**MYO1A (Myosin IA), Sus scrofa [A0A287A270]**

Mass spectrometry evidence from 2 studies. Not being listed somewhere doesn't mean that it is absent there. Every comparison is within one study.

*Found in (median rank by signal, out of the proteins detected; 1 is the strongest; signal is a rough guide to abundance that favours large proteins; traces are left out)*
- ileum | #150 of 3300 (1 study)
- jejunum | #170 of 3500 (1 study)
- duodenum | #280 of 3500 (1 study)
- jejunum | #200 of 1300 (1 study)
- stomach pylorus | #400 of 3000 (1 study)
- proximal colon | #440 of 3500 (1 study)
- stomach fundus | #410 of 2400 (1 study)
- distal colon | #530 of 3200 (1 study)
- jejunum (Sus scrofa domesticus with Porcine epidemic diarrhea virus) | #370 of 1300 (1 study)
- cecum | #670 of 3500 (1 study)

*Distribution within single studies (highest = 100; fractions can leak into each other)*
- jejunum 100, proximal colon 59, distal colon 57

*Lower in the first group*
- PEDV infection vs uninfected control — jejunum of 7-day-old piglets — 2.1x (n=7)

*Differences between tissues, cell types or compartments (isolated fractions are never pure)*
- jejunum vs proximal colon — gastrointestinal mucus of adult pig — 1.6x higher (n=3)